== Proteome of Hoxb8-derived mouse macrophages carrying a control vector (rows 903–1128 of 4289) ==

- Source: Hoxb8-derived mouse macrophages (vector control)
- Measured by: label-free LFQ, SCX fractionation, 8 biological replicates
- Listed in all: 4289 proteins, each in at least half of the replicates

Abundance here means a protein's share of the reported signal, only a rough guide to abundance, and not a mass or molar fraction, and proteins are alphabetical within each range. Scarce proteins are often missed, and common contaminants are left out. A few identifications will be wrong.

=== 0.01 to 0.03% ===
Gene name	Description
Aars1	Alanine--tRNA ligase, cytoplasmic
Acadvl	Very long-chain specific acyl-CoA dehydrogenase, mitochondrial
Acbd3	Golgi resident protein GCP60
Acly	ATP-citrate synthase
Acot13	Acyl-coenzyme A thioesterase 13
Acsl1	Long-chain-fatty-acid--CoA ligase 1
Adk	Adenosine kinase
Aga	N(4)-(beta-N-acetylglucosaminyl)-L-asparaginase
Ahcyl1	S-adenosylhomocysteine hydrolase-like protein 1
Aifm1	Apoptosis-inducing factor 1, mitochondrial
Aimp1	Aminoacyl tRNA synthase complex-interacting multifunctional protein 1
Aimp2	Aminoacyl tRNA synthase complex-interacting multifunctional protein 2
Ak2	Adenylate kinase 2, mitochondrial
Aldh4a1	Delta-1-pyrroline-5-carboxylate dehydrogenase, mitochondrial
Ap1m1	AP-1 complex subunit mu-1
Ap2b1	AP-2 complex subunit beta
Ap2m1	AP-2 complex subunit mu
Ap3d1	AP-3 complex subunit delta-1
Api5	Apoptosis inhibitor 5
Arhgap25	Rho GTPase-activating protein 25
Arrb1	Beta-arrestin-1
Arsb	Arylsulfatase B
Atg3	Ubiquitin-like-conjugating enzyme ATG3
Atp2b1	Plasma membrane calcium-transporting ATPase 1
Atxn2l	Ataxin-2-like protein
Bax	Apoptosis regulator BAX
Bin2	Bridging integrator 2
Bphl	Serine hydrolase BPHL
Brox	BRO1 domain-containing protein BROX
Camk1	Calcium/calmodulin-dependent protein kinase type 1
Cand1	Cullin-associated NEDD8-dissociated protein 1
Capn2	Calpain-2 catalytic subunit
Cast	Calpastatin
Cbfb	Core-binding factor subunit beta
Cd200r1	Cell surface glycoprotein CD200 receptor 1
Cd9	CD9 antigen
Cdk6	Cyclin-dependent kinase 6
Chmp2a	Charged multivesicular body protein 2a
Chtop	Chromatin target of PRMT1 protein
Clec16a	Protein CLEC16A
Cnpy2	Protein canopy homolog 2
Commd10	COMM domain-containing protein 10
Copb1	Coatomer subunit beta
Copb2	Coatomer subunit beta'
Cope	Coatomer subunit epsilon
Copg1	Coatomer subunit gamma-1
Cops3	COP9 signalosome complex subunit 3
Crebbp	Histone lysine acetyltransferase CREBBP
Creld2	Protein disulfide isomerase Creld2
Csk	Tyrosine-protein kinase CSK
Csnk2b	Casein kinase II subunit beta
Ctsl	Procathepsin L
Cyth4	Cytohesin-4
Ddt	D-dopachrome decarboxylase
Decr1	2,4-dienoyl-CoA reductase [(3E)-enoyl-CoA-producing], mitochondrial
Dhrs1	Dehydrogenase/reductase SDR family member 1
Dhx9	ATP-dependent RNA helicase A
Dock11	Dedicator of cytokinesis protein 11
Dpy30	Protein dpy-30 homolog
Dync1i2	Cytoplasmic dynein 1 intermediate chain 2
Eci1	Enoyl-CoA delta isomerase 1, mitochondrial
Eea1	Early endosome antigen 1
Eftud2	116 kDa U5 small nuclear ribonucleoprotein component
Eif1ax	Eukaryotic translation initiation factor 1A, X-chromosomal
Eif3c	Eukaryotic translation initiation factor 3 subunit C
Eif3d	Eukaryotic translation initiation factor 3 subunit D
Eif4b	Eukaryotic translation initiation factor 4B
Eif4g1	Eukaryotic translation initiation factor 4 gamma 1
Epb41l2	Band 4.1-like protein 2
Fam177a1	Protein FAM177A1
Fdps	Farnesyl pyrophosphate synthase
Fkbp8	Peptidyl-prolyl cis-trans isomerase FKBP8
Fubp1	Far upstream element-binding protein 1
Fyb1	FYN-binding protein 1
G3bp1	Ras GTPase-activating protein-binding protein 1
Gclm	Glutamate--cysteine ligase regulatory subunit
Ggh	Gamma-glutamyl hydrolase
Gmip	GEM-interacting protein
Gngt2	Guanine nucleotide-binding protein G(I)/G(S)/G(O) subunit gamma-T2
Golgb1	Golgin B1
Golph3	Golgi phosphoprotein 3
Grpel1	GrpE protein homolog 1, mitochondrial
Hibadh	3-hydroxyisobutyrate dehydrogenase, mitochondrial
Hibch	3-hydroxyisobutyryl-CoA hydrolase, mitochondrial
Hnrnpdl	Heterogeneous nuclear ribonucleoprotein D-like
Htatip2	Protein HTATIP2
Hvcn1	Voltage-gated hydrogen channel 1
Iah1	Isoamyl acetate-hydrolyzing esterase 1 homolog
Ide	Insulin-degrading enzyme
Idh3g	Isocitrate dehydrogenase [NAD] subunit gamma 1, mitochondrial
Igf2bp3	Insulin-like growth factor 2 mRNA-binding protein 3
Ilk	Scaffold protein ILK
Iqgap2	Ras GTPase-activating-like protein IQGAP2
Isoc2a	Isochorismatase domain-containing protein 2A
Ivd	Isovaleryl-CoA dehydrogenase, mitochondrial
Kcnab2	Voltage-gated potassium channel subunit beta-2
Khsrp	Far upstream element-binding protein 2
Kpna3	Importin subunit alpha-4
Lamtor2	Ragulator complex protein LAMTOR2
Lars1	Leucine--tRNA ligase, cytoplasmic
Lilrb4a	Leukocyte immunoglobulin-like receptor subfamily B member 4A
Lima1	LIM domain and actin-binding protein 1
Lman1	Protein ERGIC-53
Lman2	Vesicular integral-membrane protein VIP36
Lnpep	Leucyl-cystinyl aminopeptidase
Lrpprc	Leucine-rich PPR motif-containing protein, mitochondrial
Lta4h	Leukotriene A-4 hydrolase
Lyn	Tyrosine-protein kinase Lyn
Lypla2	Acyl-protein thioesterase 2
Map7d1	MAP7 domain-containing protein 1
Mapk1	Mitogen-activated protein kinase 1
Mat2a	S-adenosylmethionine synthase isoform type-2
Matr3	Matrin-3
Mcee	Methylmalonyl-CoA epimerase, mitochondrial
Mcm5	DNA replication licensing factor MCM5
Me2	NAD-dependent malic enzyme, mitochondrial
Mgst1	Microsomal glutathione S-transferase 1
Mmut	Methylmalonyl-CoA mutase, mitochondrial
Mybbp1a	Myb-binding protein 1A
Myo1g	Unconventional myosin-Ig
Naga	Alpha-N-acetylgalactosaminidase
Nagk	N-acetyl-D-glucosamine kinase
Napsa	Napsin-A
Nckap1l	Nck-associated protein 1-like
Ncstn	Nicastrin
Ndufa8	NADH dehydrogenase [ubiquinone] 1 alpha subcomplex subunit 8
Ndufb10	NADH dehydrogenase [ubiquinone] 1 beta subcomplex subunit 10
Nhlrc3	NHL repeat-containing protein 3
Nle1	Notchless protein homolog 1
Nnt	NAD(P) transhydrogenase, mitochondrial
Noc3l	Nucleolar complex protein 3 homolog
Nono	Non-POU domain-containing octamer-binding protein
Nploc4	Nuclear protein localization protein 4 homolog
Numa1	Nuclear mitotic apparatus protein 1
Oas1a	2'-5'-oligoadenylate synthase 1A
Ociad1	OCIA domain-containing protein 1
Ogdh	2-oxoglutarate dehydrogenase complex component E1
Otub1	Ubiquitin thioesterase OTUB1
Pafah1b2	Platelet-activating factor acetylhydrolase IB subunit alpha2
Pcmt1	Protein-L-isoaspartate(D-aspartate) O-methyltransferase
Pdcd11	Protein RRP5 homolog
Pdcd5	Programmed cell death protein 5
Pdcd6	Programmed cell death protein 6
Pdcl3	Phosducin-like protein 3
Pfkp	ATP-dependent 6-phosphofructokinase, platelet type
Phb2	Prohibitin-2
Pip4k2a	Phosphatidylinositol 5-phosphate 4-kinase type-2 alpha
Plcg2	1-phosphatidylinositol 4,5-bisphosphate phosphodiesterase gamma-2
Pmm2	Phosphomannomutase 2
Ppp1ca	Serine/threonine-protein phosphatase PP1-alpha catalytic subunit
Ppp1r14b	Protein phosphatase 1 regulatory subunit 14B
Psat1	Phosphoserine aminotransferase
Psmb3	Proteasome subunit beta type-3
Psmb4	Proteasome subunit beta type-4
Psmb7	Proteasome subunit beta type-7
Psmc4	26S proteasome regulatory subunit 6B
Psmc5	26S proteasome regulatory subunit 8
Psmd12	26S proteasome non-ATPase regulatory subunit 12
Psmd4	26S proteasome non-ATPase regulatory subunit 4
Ptgr2	Prostaglandin reductase 2
Rab18	Ras-related protein Rab-18
Rab35	Ras-related protein Rab-35
Rab5b	Ras-related protein Rab-5B
Ralb	Ras-related protein Ral-B
Rbbp4	Histone-binding protein RBBP4
Rbm8a	RNA-binding protein 8A
Rgs10	Regulator of G-protein signaling 10
Rpl34	Large ribosomal subunit protein eL34
Rragc/Rragd	Ras-related GTP-binding protein C
Rufy1	RUN and FYVE domain-containing protein 1
Sacm1l	Phosphatidylinositol-3-phosphatase SAC1
Sae1	SUMO-activating enzyme subunit 1
Sbds	Ribosome maturation protein SBDS
Scamp1	Secretory carrier-associated membrane protein 1
Sec61g	Protein transport protein Sec61 subunit gamma
Slc39a10	Zinc transporter ZIP10
Slc3a2	Amino acid transporter heavy chain SLC3A2
Smap	Small acidic protein
Snap23	Synaptosomal-associated protein 23
Snap29	Synaptosomal-associated protein 29
Snrnp200	U5 small nuclear ribonucleoprotein 200 kDa helicase
Snrpa	U1 small nuclear ribonucleoprotein A
Snrpc	U1 small nuclear ribonucleoprotein C
Snrpd1	Small nuclear ribonucleoprotein Sm D1
Snrpd2	Small nuclear ribonucleoprotein Sm D2
Snx4	Sorting nexin-4
Snx6	Sorting nexin-6
Snx8	Sorting nexin-8
Spp1	Osteopontin
Sqor	Sulfide:quinone oxidoreductase, mitochondrial
Srbd1	S1 RNA-binding domain-containing protein 1
Srprb	Signal recognition particle receptor subunit beta
Stk24	Serine/threonine-protein kinase 24
Stk4	Serine/threonine-protein kinase 4
Sugt1	Protein SGT1 homolog
Supt16h	FACT complex subunit SPT16
Swap70	Switch-associated protein 70
Syk	Tyrosine-protein kinase SYK
Tbc1d2	TBC1 domain family member 2A
Tbcb	Tubulin-folding cofactor B
Tlr13	Toll-like receptor 13
Tnfaip8	Tumor necrosis factor alpha-induced protein 8
Tns3	Tensin-3
Tomm22	Mitochondrial import receptor subunit TOM22 homolog
Tomm5	Mitochondrial import receptor subunit TOM5 homolog
Tomm70	Mitochondrial import receptor subunit TOM70
Tor1aip1	Torsin-1A-interacting protein 1
Tpp2	Tripeptidyl-peptidase 2
Tsnax	Translin-associated protein X
Ttf2	Transcription termination factor 2
Txndc5	Thioredoxin domain-containing protein 5
Txnrd1	Thioredoxin reductase 1, cytoplasmic
Uba2	SUMO-activating enzyme subunit 2
Ube2v1	Ubiquitin-conjugating enzyme E2 variant 1
Ufc1	Ubiquitin-fold modifier-conjugating enzyme 1
Uqcrq	Cytochrome b-c1 complex subunit 8
Uso1	General vesicular transport factor p115
Vars1	Valine--tRNA ligase
Vps18	Vacuolar protein sorting-associated protein 18 homolog
Vps26a	Vacuolar protein sorting-associated protein 26A
Vps4b	Vacuolar protein sorting-associated protein 4B
Vta1	Vacuolar protein sorting-associated protein VTA1 homolog
Was	Actin nucleation-promoting factor WAS
Wbp2	WW domain-binding protein 2
Wdr91	WD repeat-containing protein 91
Ybx3	Y-box-binding protein 3